Homo sapiens HPRT1, Hypoxanthine-guanine phosphoribosyltransferase (entries 1 to 290 of 1160)

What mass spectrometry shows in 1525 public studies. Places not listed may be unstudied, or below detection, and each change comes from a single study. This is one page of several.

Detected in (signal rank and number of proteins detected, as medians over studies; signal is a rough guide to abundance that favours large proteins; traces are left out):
  Flp-In 293 cells	rank 150 of 7700 (1 study)
  OPM-2 cells	rank 170 of 8100 (1 study)
  HCC1937 cells	rank 130 of 4100 (1 study)
  HEK293 Flp-In cells	rank 210 of 8400 (1 study)
  bone marrow reticulocytes	rank 98 of 1700 (1 study)
  HEK293T cells (Homo sapiens with Severe acute respiratory syndrome coronavirus 2)	rank 190 of 5200 (1 study)
  reticulocytes	rank 110 of 1200 (1 study)
  frontal cortex	rank 190 of 3500 (6 studies, 95 to 750)
  NCI-H660 cells	rank 320 of 9500 (1 study)
  2-cell embryo	rank 260 of 6100 (1 study)
  IMR-90 cells	rank 300 of 7500 (1 study)
  skull bone marrow	rank 230 of 4300 (1 study)
  glioma stem cells	rank 300 of 7000 (3 studies, 270 to 1000)
  vertebra	rank 280 of 5700 (1 study)
  dentate gyrus	rank 260 of 4900 (1 study)
  COR-L24 cells	rank 340 of 8500 (1 study)
  pelvis bone marrow	rank 280 of 5500 (1 study)
  OECM-1 cells	rank 310 of 6700 (1 study)
  vertebra bone marrow	rank 280 of 5400 (1 study)
  hippocampal graft (Homo sapiens with Mus musculus)	rank 340 of 7600 (1 study)
  amygdala	rank 160 of 1700 (1 study)
  EBC-1 cells	rank 280 of 5000 (2 studies, 220 to 340)
  MDA-MB-415 cells	rank 260 of 4000 (1 study)
  red blood cells	rank 88 of 480 (8 studies, middle half 83 to 110)
  HEK293T cells	rank 290 of 4700 (50 studies, middle half 210 to 430)
  pelvis	rank 320 of 5400 (1 study)
  HL-60 cells	rank 290 of 4600 (6 studies, 230 to 880)
  SQ20B cells	rank 250 of 3200 (1 study)
  T-REx-293 cells	rank 380 of 7100 (2 studies, 330 to 440)
  QBI-293 cells	rank 380 of 7000 (1 study)
  HEK293 cells	rank 330 of 5300 (54 studies, middle half 280 to 450)
  HAP1 cells	rank 390 of 7100 (11 studies, middle half 350 to 1000)
  LP-1 cells	rank 420 of 8100 (1 study)
  Expi293F cells	rank 270 of 3400 (1 study)
  pancreatic cancer cell lines	rank 280 of 3500 (1 study)
  blastocyst	rank 360 of 5800 (1 study)
  MOLT-4 cells	rank 350 of 5600 (2 studies, 250 to 450)
  mobilized peripheral blood CD34+ cells	rank 440 of 8300 (1 study)
  AC16 cells	rank 390 of 6500 (2 studies, 360 to 420)
  LN-18 cells	rank 230 of 2300 (1 study)
  dorsolateral prefrontal cortex	rank 260 of 2800 (1 study)
  H441 cells	rank 430 of 7600 (3 studies, 350 to 1600)
  prostate cancer organoids	rank 420 of 7100 (1 study)
  germinal vesicle oocytes	rank 390 of 6000 (1 study)
  HCC827 cells	rank 340 of 4500 (2 studies, 320 to 360)
  KG-1a cells	rank 400 of 6000 (1 study)
  imBMEP-A cells	rank 300 of 3500 (1 study)
  seminal plasma	rank 140 of 780 (1 study)
  Kasumi-1 cells	rank 350 of 4500 (3 studies, 270 to 630)
  cerebral cortex	rank 390 of 5500 (5 studies, 230 to 520)
  Huh7 xenograft tumor (Homo sapiens with Mus musculus)	rank 360 of 4400 (1 study)
  leukemic stem/progenitor cells	rank 480 of 7800 (1 study)
  HCCLM3 cells	rank 410 of 5800 (1 study)
  skull	rank 350 of 4200 (2 studies, 310 to 400)
  hematopoietic stem cells	rank 320 of 3500 (1 study)
  entorhinal cortex	rank 380 of 4800 (1 study)
  NCI-H1975 cells	rank 410 of 5500 (2 studies, 240 to 580)
  H1299 cells	rank 470 of 7300 (3 studies, 280 to 900)
  CA1 region of hippocampus	rank 420 of 5300 (1 study)
  KG-1 cells	rank 460 of 6000 (1 study)
  medulloblastoma tumor	rank 540 of 8300 (1 study)
  Panc-1 cells	rank 440 of 5300 (7 studies, 360 to 960)
  SW620 cells	rank 430 of 5000 (6 studies, 270 to 740)
  A549 cells (Homo sapiens with Influenza B virus)	rank 450 of 5300 (1 study)
  SW480 cells	rank 490 of 6500 (9 studies, middle half 280 to 800)
  H1688 cells	rank 280 of 2200 (1 study)
  MFM223 and MDA-MB-231 cells	rank 510 of 6900 (1 study)
  RS4;11 cells	rank 470 of 5800 (1 study)
  A431/CCKBR cells	rank 370 of 3500 (1 study)
  ME-1 cells	rank 470 of 5800 (1 study)
  colorectal cancer organoids	rank 420 of 4600 (4 studies, 250 to 1800)
  NCI-H2030 cells	rank 470 of 5600 (2 studies)
  Jurkat cells	rank 480 of 5600 (19 studies, middle half 400 to 590)
  PSN1 cells	rank 600 of 8900 (1 study)
  ALL-SIL cells	rank 370 of 3300 (1 study)
  AsPC-1 cells	rank 410 of 4000 (3 studies, 280 to 660)
  brainstem	rank 410 of 4000 (1 study)
  pancreatic stellate cells	rank 420 of 4200 (1 study)
  Ramos cells	rank 440 of 4500 (5 studies, 270 to 530)
  HK-2 cells (Homo sapiens with Severe acute respiratory syndrome coronavirus 2)	rank 430 of 4300 (1 study)
  CD8+ CAR-T cells	rank 530 of 6400 (1 study)
  premotor cortex	rank 400 of 3700 (1 study)
  GAMG cells	rank 550 of 7000 (2 studies, 460 to 650)
  786-O cells	rank 270 of 1600 (3 studies, 18 to 960)
  KM12SM cells	rank 540 of 6700 (1 study)
  trophectoderm-like cells	rank 620 of 8600 (1 study)
  BxPC-3 cells	rank 390 of 3300 (3 studies, 320 to 390)
  U251 cells	rank 500 of 5400 (3 studies, 460 to 1200)
  A549 cells (Homo sapiens with Influenza A virus)	rank 570 of 7100 (4 studies, 430 to 2900)
  A431 cells	rank 530 of 6200 (4 studies, 360 to 1500)
  PC-3 cells	rank 520 of 5800 (10 studies, middle half 460 to 610)
  lymphoma cell lines	rank 650 of 9100 (1 study)
  UM-UC-3 cells	rank 440 of 4100 (2 studies, 380 to 500)
  substantia nigra	rank 390 of 3200 (4 studies, 150 to 450)
  SUP-T1 cells	rank 360 of 2700 (2 studies, 310 to 410)
  retina	rank 450 of 4100 (2 studies, 320 to 570)
  293T cells	rank 530 of 5400 (2 studies, 120 to 940)
  OE33 cells	rank 490 of 4600 (2 studies, 340 to 640)
  KM12C cells	rank 590 of 6800 (1 study)
  HEK293A cells	rank 480 of 4400 (1 study)
  transplanted colon organoids	rank 490 of 4700 (1 study)
  T24 cells	rank 480 of 4400 (4 studies, 380 to 840)
  A549 cells	rank 580 of 6200 (31 studies, middle half 450 to 840)
  teratoma	rank 430 of 3400 (1 study)
  meninges	rank 390 of 2800 (2 studies, 240 to 530)
  Flp-In T-REx 293 cells	rank 670 of 8300 (1 study)
  A549-ACE2 cells (Homo sapiens with Severe acute respiratory syndrome-related coronavirus)	rank 560 of 5700 (1 study)
  MIA PaCa-2 cells	rank 530 of 5100 (13 studies, middle half 420 to 600)
  white matter	rank 380 of 2600 (5 studies, 230 to 530)
  BT-20 cells	rank 580 of 6000 (2 studies, 140 to 1000)
  SET-2 cells	rank 580 of 5900 (1 study)
  AML cells	rank 580 of 5800 (4 studies, 180 to 910)
  semen	rank 270 of 1300 (2 studies, 140 to 400)
  SK-N-BE(2)-C cells	rank 520 of 4700 (1 study)
  medulloblastoma	rank 670 of 7700 (2 studies, 520 to 820)
  HMEC-1 cells	rank 440 of 3300 (1 study)
  A549-ACE2 cells (Homo sapiens with Severe acute respiratory syndrome coronavirus 2)	rank 580 of 5700 (3 studies, 290 to 2600)
  blood	rank 240 of 950 (3 studies, 220 to 330)
  blood neutrophils	rank 480 of 3800 (9 studies, middle half 250 to 540)
  colon cancer cells	rank 600 of 6100 (1 study)
  BLM cells	rank 680 of 7700 (1 study)
  testis	rank 480 of 3900 (2 studies, 260 to 710)
  HUVEC-CS cells	rank 600 of 5900 (1 study)
  CCRF-CEM cells	rank 470 of 3600 (1 study)
  MDA-MB-436 cells	rank 320 of 1600 (1 study)
  Merkel cell carcinoma xenograft tumor (Homo sapiens with Mus musculus)	rank 810 of 11000 (1 study)
  MelJuSo cells	rank 560 of 5000 (2 studies, 550 to 560)
  PL-21 cells	rank 600 of 5700 (1 study)
  K562 cells	rank 610 of 6000 (22 studies, middle half 480 to 1100)
  prostate cancer cells	rank 670 of 7100 (3 studies, 660 to 1900)
  Calu-3 cells (Homo sapiens with Severe acute respiratory syndrome coronavirus 2)	rank 680 of 7400 (4 studies, 370 to 1200)
  A549-ACE2 cells	rank 600 of 5700 (3 studies, 290 to 2800)
  KMS-34 cells	rank 540 of 4700 (1 study)
  iPSC-derived cardiomyocyte differentiation culture	rank 520 of 4400 (1 study)
  cerebellar cortex	rank 310 of 1500 (1 study)
  DU145 cells	rank 630 of 6200 (2 studies, 600 to 660)
  colon goblet cells	rank 660 of 6800 (1 study)
  paraganglioma	rank 470 of 3500 (1 study)
  SaOS-2 cells	rank 590 of 5400 (2 studies, 550 to 630)
  lung adenocarcinoma cells	rank 610 of 5600 (3 studies, 550 to 1400)
  sperm	rank 410 of 2600 (9 studies, middle half 230 to 710)
  LOUCY cells	rank 490 of 3600 (1 study)
  PNT1A cells	rank 590 of 5300 (1 study)
  NALM-6 cells	rank 740 of 8100 (1 study)
  BEAS-2B cells	rank 410 of 2500 (3 studies, 350 to 780)
  CaOV3 cells	rank 590 of 5000 (1 study)
  jejunal enteroids	rank 680 of 6700 (1 study)
  stratum corneum	rank 500 of 3500 (1 study)
  143B cells	rank 560 of 4500 (1 study)
  brain	rank 570 of 4700 (5 studies, 130 to 770)
  ABC-1 cells	rank 480 of 3300 (1 study)
  cultured cancer cells	rank 770 of 8300 (1 study)
  RKO cells	rank 610 of 5200 (9 studies, middle half 570 to 1000)
  MCF-7 cells	rank 550 of 4200 (35 studies, middle half 450 to 710)
  22Rv1 cells	rank 610 of 5100 (9 studies, middle half 430 to 660)
  P12-ICHIKAWA cells	rank 490 of 3300 (1 study)
  PEER cells	rank 500 of 3400 (1 study)
  OMM2.5 cells	rank 490 of 3400 (1 study)
  bone marrow	rank 540 of 3800 (2 studies, 400 to 670)
  SCC61 cells	rank 500 of 3300 (1 study)
  MV4-11 cells	rank 690 of 6300 (6 studies, 540 to 780)
  OCI-AML3 cells	rank 570 of 4300 (3 studies, 440 to 790)
  activated CD4+ T cells	rank 510 of 3400 (1 study)
  microglia	rank 740 of 7200 (1 study)
  perirhinal cortex	rank 610 of 4900 (1 study)
  MM.1S cells	rank 650 of 5600 (8 studies, middle half 430 to 760)
  OVCAR-8 cells	rank 680 of 6000 (3 studies, 450 to 700)
  BJ-5ta cells	rank 700 of 6400 (1 study)
  skin organoid epidermis	rank 730 of 7100 (1 study)
  SNU-423 cells	rank 710 of 6600 (1 study)
  SKM-1 cells	rank 680 of 6000 (1 study)
  MSTO-211H spheroids	rank 170 of 360 (1 study)
  hippocampus	rank 570 of 4100 (4 studies, 250 to 610)
  neutrophils	rank 480 of 2900 (5 studies, 270 to 1000)
  LM3 cells	rank 650 of 5300 (1 study)
  WaGa cells (Homo sapiens with Merkel cell polyomavirus)	rank 580 of 4200 (1 study)
  dermal microvascular endothelial cells	rank 730 of 6700 (2 studies, 470 to 990)
  JHOC-5 cells	rank 740 of 6900 (2 studies, 740 to 750)
  UT-7 cells	rank 690 of 5900 (1 study)
  HCT-15 cells	rank 690 of 5900 (2 studies, 480 to 910)
  SNU-387 cells	rank 720 of 6300 (2 studies, 400 to 1000)
  RPMI-8226 cells	rank 640 of 4900 (3 studies, 410 to 810)
  A549 cells (Homo sapiens with Severe acute respiratory syndrome coronavirus 2)	rank 580 of 4100 (4 studies, 420 to 890)
  platelets	rank 510 of 3100 (7 studies, 140 to 930)
  mural thrombus	rank 380 of 1700 (1 study)
  MKL-1 cells (Homo sapiens with Merkel cell polyomavirus)	rank 570 of 3900 (1 study)
  HD-MB03 cells	rank 600 of 4300 (2 studies, 590 to 620)
  MOLT-16 cells	rank 530 of 3400 (1 study)
  A2780 cells	rank 790 of 7300 (3 studies, 740 to 870)
  intermediate monocytes	rank 590 of 4100 (1 study)
  iPSC-derived midbrain dopaminergic neurons	rank 760 of 6800 (2 studies, 360 to 1200)
  T cells	rank 570 of 3700 (7 studies, 290 to 1100)
  articular chondrocytes	rank 790 of 7200 (1 study)
  CD34+ bone marrow cells	rank 590 of 4100 (1 study)
  OVSAHO cells	rank 650 of 5000 (1 study)
  H4 neuroglioma cells	rank 550 of 3500 (1 study)
  exocrine pancreas	rank 710 of 5800 (2 studies, 480 to 940)
  prefrontal cortex	rank 380 of 1600 (3 studies, 140 to 670)
  HSB-2 cells	rank 540 of 3300 (1 study)
  PeTa cells	rank 570 of 3700 (1 study)
  OKF6/TERT1 cells	rank 610 of 4100 (1 study)
  vertebral bone marrow	rank 260 of 760 (1 study)
  U937 cells	rank 690 of 5400 (6 studies, 280 to 1000)
  peripheral blood mononuclear cells	rank 730 of 5900 (5 studies, 500 to 2900)
  EGI-1 cells	rank 720 of 5800 (1 study)
  SD-1 cells	rank 720 of 5700 (1 study)
  CD8+ T cell clones	rank 510 of 2800 (1 study)
  U-87 MG cells	rank 820 of 7400 (3 studies, 770 to 920)
  SW1990 cells	rank 800 of 7000 (1 study)
  HPDE cells	rank 480 of 2500 (1 study)
  stem cell-derived cerebral organoids	rank 720 of 5600 (1 study)
  neuroblastoma cells	rank 470 of 2300 (2 studies, 120 to 810)
  RCC4 cells	rank 770 of 6300 (1 study)
  OE19 cells	rank 550 of 3200 (1 study)
  A375 cells	rank 730 of 5600 (16 studies, middle half 510 to 890)
  iPSC-derived midbrain progenitor cells	rank 800 of 6700 (1 study)
  pheochromocytoma cells	rank 590 of 3600 (1 study)
  KARPAS-45 cells	rank 570 of 3400 (1 study)
  PLB-985 cells	rank 760 of 5900 (1 study)
  OCI-AML5 cells	rank 750 of 5900 (1 study)
  A375R cells	rank 740 of 5600 (1 study)
  sputum	rank 310 of 960 (3 studies, 300 to 550)
  HEL92.1.7 cells	rank 750 of 5800 (1 study)
  SUIT-2 cells	rank 470 of 2300 (2 studies, 470 to 480)
  olfactory bulb	rank 550 of 3000 (2 studies, 400 to 700)
  wound fluid	rank 270 of 750 (1 study)
  pancreatic cancer cells	rank 790 of 6300 (3 studies, 680 to 1000)
  oocytes	rank 440 of 1900 (1 study)
  MOLM-13 cells	rank 700 of 4800 (4 studies, 230 to 880)
  NB4 cells	rank 700 of 4900 (2 studies, 660 to 740)
  Huh1 cells	rank 770 of 5900 (2 studies, 700 to 840)
  A549-hACE2 cells (Homo sapiens with Severe acute respiratory syndrome coronavirus 2)	rank 830 of 6700 (1 study)
  LX-2 cells	rank 860 of 7300 (2 studies, 640 to 1100)
  DLD-1 cells	rank 660 of 4200 (8 studies, middle half 570 to 690)
  IMR-32 cells	rank 570 of 3200 (1 study)
  CD34+ hematopoietic stem/progenitor cells	rank 850 of 7000 (1 study)
  NCH82 cells	rank 520 of 2600 (1 study)
  motor cortex	rank 560 of 3000 (1 study)
  Ewing sarcoma xenograft tumors (Homo sapiens with Mus musculus)	rank 760 of 5600 (1 study)
  intestinal epithelial cell monolayers	rank 750 of 5500 (1 study)
  medulla oblongata	rank 550 of 2900 (1 study)
  H1792 cells	rank 550 of 2900 (1 study)
  mammary epithelial and breast cancer cell lines	rank 670 of 4300 (1 study)
  EOL-1 cells	rank 780 of 5900 (1 study)
  SKOV3-IP1 cells	rank 810 of 6300 (1 study)
  VCaP cells	rank 810 of 6300 (2 studies, 780 to 830)
  mature monocyte-derived dendritic cells (Homo sapiens with human herpesvirus 1)	rank 630 of 3800 (1 study)
  induced regulatory T cells	rank 610 of 3500 (1 study)
  HMC3 cells	rank 920 of 8100 (2 studies, 330 to 1500)
  HFFF-TERT fibroblasts (Homo sapiens with human cytomegalovirus)	rank 790 of 5800 (1 study)
  AC16 cells (Homo sapiens with Severe acute respiratory syndrome coronavirus 2)	rank 690 of 4400 (1 study)
  A549-hACE2 cells	rank 850 of 6700 (1 study)
  SW480 and SW620 cells	rank 630 of 3700 (1 study)
  SW48 cells	rank 610 of 3400 (1 study)
  RD cells (Homo sapiens with Enterovirus A71)	rank 540 of 2600 (1 study)
  osteosarcoma cells	rank 880 of 7100 (1 study)
  PC-3 and PC-3M cells	rank 540 of 2600 (1 study)
  parietal cortex	rank 640 of 3700 (1 study)
  cerebellum	rank 640 of 3700 (5 studies, 420 to 970)
  mature monocyte-derived dendritic cells (Homo sapiens with human herpesvirus 2)	rank 650 of 3800 (1 study)
  H4 cells	rank 760 of 5100 (1 study)
  occipital cortex	rank 650 of 3800 (1 study)
  choroid plexus organoids	rank 840 of 6300 (1 study)
  WPMY-1 cells	rank 600 of 3100 (1 study)
  SW1463 cells	rank 1000 of 8600 (1 study)
  cancer cell lines	rank 900 of 6900 (2 studies, 680 to 1100)
  LS180 cells	rank 1100 of 11000 (1 study)
  293T cells (Homo sapiens with Severe acute respiratory syndrome coronavirus 2)	rank 940 of 7600 (1 study)
  BeWo b30 cells	rank 690 of 4000 (1 study)
  SK-HEP-1 cells	rank 660 of 3600 (1 study)
  UMRC-2 cells	rank 530 of 2400 (1 study)
  SK-MEL-147 cells	rank 970 of 8000 (1 study)
  NIH:OVCAR-3 cells	rank 770 of 4900 (1 study)
  N/TERT keratinocytes	rank 750 of 4700 (1 study)
  SIG-M5 cells	rank 840 of 5800 (1 study)
  peripheral blood leukocytes	rank 700 of 4100 (1 study)
  NCI-H838 cells	rank 620 of 3100 (1 study)
  JSQ-3 cells	rank 630 of 3300 (1 study)
  HPB-ALL cells	rank 630 of 3200 (1 study)
  Caki-1 cells	rank 520 of 2200 (3 studies, 240 to 700)
  low-density neutrophils	rank 640 of 3200 (1 study)
  RPTEC/TERT1 cells	rank 640 of 3300 (2 studies, 520 to 770)
  HT-29 cells	rank 940 of 7100 (6 studies, 600 to 1900)
  peripheral blood leukemia cells	rank 840 of 5600 (3 studies, 750 to 960)
  LS1034 cells	rank 1000 of 7900 (1 study)
  HPAF-II cells	rank 580 of 2700 (3 studies, 460 to 930)
  1321N1 cells	rank 1200 of 11000 (1 study)
  PANC-1 and stellate cell co-culture	rank 530 of 2200 (1 study)
  embryonic stem cells	rank 960 of 7200 (5 studies, 620 to 3600)
  monocyte-derived mature dendritic cells	rank 710 of 3900 (1 study)